# Mus musculus Kank1 – KN motif and ankyrin repeat domains 1

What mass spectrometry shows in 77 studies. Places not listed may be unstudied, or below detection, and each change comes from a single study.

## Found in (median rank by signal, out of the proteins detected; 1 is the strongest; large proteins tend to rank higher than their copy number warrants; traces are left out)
- glomeruli | rank 800 of 9700 (1 study)
- kidney glomerulus | rank 1200 of 8800 (1 study)
- cardiomyocytes | rank 500 of 910 (1 study)
- nucleus pulposus | rank 1300 of 4300 (1 study)
- thoracic aorta | rank 1900 of 7900 (1 study)
- glomerulus | rank 1500 of 5300 (2 studies, 1400 to 1700)
- hepatoma cells | rank 2200 of 8600 (1 study)
- spinal cord stem cell cultures | rank 1800 of 4900 (1 study)
- podocytes | rank 1900 of 5500 (2 studies, 810 to 3100)
- aorta | rank 1800 of 4600 (2 studies)
- cortical astrocytes | rank 2300 of 6500 (1 study)
- lung fibroblasts | rank 2400 of 7100 (1 study)
- C2C12 cells | rank 2600 of 7200 (1 study)
- intestinal crypts | rank 2100 of 4100 (1 study)
- subcutaneous adipose tissue | rank 3300 of 8700 (1 study)
- dentate gyrus | rank 2400 of 4700 (1 study)
- visceral adipose tissue | rank 3400 of 8700 (1 study)
- kidney tubules | rank 2800 of 6100 (2 studies, 2500 to 3200)
- stomach | rank 3400 of 7700 (3 studies, 2800 to 5300)
- hepatocytes | rank 3300 of 7100 (2 studies, 3000 to 3500)
- testis | rank 3700 of 8900 (2 studies, 2800 to 4600)
- liver | rank 3100 of 6000 (25 studies, middle half 2700 to 3500)
- heart left ventricle | rank 2900 of 5100 (2 studies, 2800 to 2900)
- somites | rank 3500 of 7500 (1 study)
- gonadal adipose tissue | rank 3300 of 6400 (1 study)
- small intestine | rank 3400 of 6900 (1 study)
- kidney | rank 3400 of 6800 (7 studies, 1900 to 5100)
- left atrium | rank 3100 of 5500 (1 study)
- right atrium | rank 3200 of 5500 (1 study)
- NIH-3T3 cells | rank 3700 of 6800 (1 study)
- skin fibroblasts | rank 3300 of 5400 (1 study)
- embryonic fibroblasts | rank 3900 of 7800 (2 studies, 3800 to 4100)
- anterior presomitic mesoderm | rank 3900 of 7500 (1 study)
- posterior presomitic mesoderm | rank 3800 of 7400 (1 study)
- brown adipose tissue | rank 3600 of 6300 (2 studies, 3200 to 4000)
- intestinal epithelial cells | rank 4000 of 7300 (1 study)
- embryo | rank 3500 of 5700 (1 study)
- iKras PDAC cells | rank 3400 of 5100 (1 study)
- NSC-34 cells | rank 3900 of 6300 (1 study)
- head | rank 3800 of 5800 (1 study)
- heart | rank 3700 of 5500 (4 studies, 2200 to 4400)
- subcutaneous white adipose tissue | rank 4000 of 6100 (1 study)
- large intestine | rank 4400 of 7300 (1 study)
- neural progenitor cells | rank 4100 of 6300 (1 study)
- brain | rank 4100 of 6000 (3 studies, 3500 to 6800)
- forebrain | rank 4900 of 7600 (1 study)
- colon | rank 5100 of 7500 (1 study)
- thalamus | rank 5800 of 8800 (1 study)

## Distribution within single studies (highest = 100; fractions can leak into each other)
- left atrium 100, right atrium 96, left ventricle 49, right ventricle 43
- podocytes 100
- kidney 100, liver 95, brain 41
- liver 100, kidney 83, brain 50

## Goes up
- 120 h vs 0 h, in mouse embryonic stem cell-derived gastruloids: quantified only in 120 h (n=3)
- wild-type Citrobacter rodentium infection vs uninfected, in intestinal epithelial cells isolated from the colon of mice: 1.8× (n=2)
- ethanol vs untreated, in wild-type cells, in mouse kidney medullary (KM) cells: 2.4× (n=3)
- 32 °C vs 37 °C, both in 350 mOsm/l medium, in quiescent primary lung fibroblasts from mice, grown to confluence in culture: 1.5× (n=2)

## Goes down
- 5 uM corticosterone (24 h) vs medium control, in mouse brain endothelial bEnd.3 cells: 1.5× (n=5)
- day 3 vs day 0 of reprogramming, CYLD-deficient, in mouse embryonic fibroblasts and early iPSC colonies during reprogramming with Yamanaka factors: 1.9× (n=3)
- Lrrc58 siRNA B vs scramble siRNA, in primary hepatocytes isolated from mouse liver, cultured: 1.4× (n=5)
- Kras G12D induction (doxycycline 24 h) vs uninduced, in mouse iKras pancreatic ductal adenocarcinoma cells: 2.1× (n=2)
- anti-THSD7A IgG vs control IgG, in wild-type mice, in isolated glomeruli of mice: 1.8× (n=7)
- imiquimod with vehicle gel vs vehicle gel only, in back skin of adult mice: 1.7× (n=6)

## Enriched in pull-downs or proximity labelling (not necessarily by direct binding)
- BMAL1 pull-down vs control IgG, in anti-BMAL1, anti-CLOCK and control IgG chromatin pull-downs from crosslinked nuclear extracts of liver of adult C57BL/6N mice: quantified only in Liver BMAL1 (n=4)

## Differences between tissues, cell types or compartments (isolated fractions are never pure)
- cranial vs spinal motor neurons, both untreated at 0 h, in Mus musculus: 1.9× lower (n=2)
- kidney vs brain, in Mus musculus: 2.4× higher (n=2)
- kidney vs brain, in Mus musculus: 1.6× higher (n=2)
- left atrium vs left ventricle, in heart tissue of mice: 2× higher (n=3)
- liver vs brain, in Mus musculus: 2.3× higher (n=2)
- liver vs brain, in Mus musculus: 2× higher (n=2)
- lung vs liver, ZT7, in Mus musculus nuclear extract: 4.3× lower (n=3)
- lung vs liver, ZT10, in Mus musculus nuclear extract: 2.2× lower (n=3)
- podocytes vs endothelial cells, in Mus musculus: quantified only in podocyte (n=5)
- right atrium vs right ventricle, in heart tissue of mice: 2.2× higher (n=3)

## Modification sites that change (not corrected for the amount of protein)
- S1339 phosphorylation (E9Q238): chronic insulin vs untreated, both insulin-stimulated, in mouse 3T3-L1 adipocytes differentiated in culture: 2× lower (n=4)
- S1339 phosphorylation (E9Q238): TNF vs untreated, both insulin-stimulated, in mouse 3T3-L1 adipocytes differentiated in culture: 1.5× lower (n=4)
- S323 phosphorylation (E9Q238): 450 mOsm/l medium vs 350 mOsm/l control, both at 37 °C, in quiescent primary lung fibroblasts from mice, grown to confluence in culture: 1.4× higher (n=2)
- S323 phosphorylation (E9Q238): 32 °C vs 37 °C, both in 350 mOsm/l medium, in quiescent primary lung fibroblasts from mice, grown to confluence in culture: 1.6× higher (n=2)
- S325 phosphorylation (E9Q238): insulin stimulation vs no insulin, both untreated, in 3T3-L1 adipocytes differentiated in culture from fibroblasts: 2.7× higher (n=4)
- S325 phosphorylation (E9Q238): insulin (100 nM, 10 min) vs no insulin, in control cells, in mouse 3T3-L1 adipocytes differentiated in culture: 2.2× higher (n=6)
- S325 phosphorylation (E9Q238): insulin (100 nM, 10 min) vs no insulin, in chronic insulin-treated cells, in mouse 3T3-L1 adipocytes differentiated in culture: 2.2× higher (n=4)
- S325 phosphorylation (E9Q238): insulin (100 nM, 10 min) vs no insulin, in dexamethasone-treated cells, in mouse 3T3-L1 adipocytes differentiated in culture: 2.4× higher (n=4)
- S325 phosphorylation (E9Q238): insulin (100 nM, 10 min) vs no insulin, in TNF-treated cells, in mouse 3T3-L1 adipocytes differentiated in culture: 2.5× higher (n=4); this study has 3 more such comparisons
- S325 phosphorylation (E9Q238): HBSS starvation (1 h) vs fed DMEM, in ULK1-re-expressing cells, in ULK1/ULK2 double knockout mouse embryonic fibroblasts: 1.5× lower (n=5)
- S325 phosphorylation (E9Q238): human ULK1 re-expression vs vector control, both starved in HBSS, in ULK1/ULK2 double knockout mouse embryonic fibroblasts: 2× lower (n=5)
- S70 phosphorylation (E9Q238): 450 mOsm/l medium vs 350 mOsm/l control, both at 37 °C, in quiescent primary lung fibroblasts from mice, grown to confluence in culture: 1.6× higher (n=2)
- S887 phosphorylation (E9Q238): antimycin A vs untreated, both insulin-stimulated, in mouse 3T3-L1 adipocytes differentiated in culture: 2× higher (n=4)